**ARMT1 Sugar phosphate phosphatase in Sus scrofa**

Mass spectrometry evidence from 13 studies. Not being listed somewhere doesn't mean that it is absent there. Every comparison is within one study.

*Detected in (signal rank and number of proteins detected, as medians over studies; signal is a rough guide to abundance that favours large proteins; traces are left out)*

  fermented sausage (Sus scrofa with Lactococcus lactis); #870 of 1900 (1 study)
  lung; #1600 of 6100 (1 study)
  skeletal muscle; #1200 of 3000 (1 study)
  cerebral cortex; #1500 of 4600 (1 study)
  caudate nucleus; #1900 of 5100 (1 study)
  left atrium; #1900 of 5200 (1 study)
  right ventricle; #1900 of 5000 (1 study)
  left ventricle; #1900 of 5000 (1 study)
  heart left ventricle; #1900 of 3500 (1 study)
  endometrium; #2400 of 5100 (1 study)
  right atrium; #2500 of 5200 (1 study)
  liver; #2800 of 5600 (1 study)
  longissimus dorsi muscle; #2700 of 5100 (1 study)
  jejunum; #2300 of 3500 (1 study)
  pancreatic ductal organoids; #4400 of 8300 (1 study)
  anterior pituitary cells; #4300 of 6400 (1 study)
  pancreas; #4700 of 6900 (1 study)

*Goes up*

  longissimus dorsi muscle of large-body Lijiang pigs; 6 months vs 0 months old, large-body Lijiang pigs: 2.9× (n=3)
  longissimus dorsi muscle of small-body Lijiang pigs; 6 months vs 0 months old, small-body Lijiang pigs: 3.1× (n=3)

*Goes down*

  skeletal muscle (tibialis cranialis) of 3.5-month-old pigs; Duchenne muscular dystrophy model (DMD exon 52 deletion) vs wild type: 1.9× (n=3)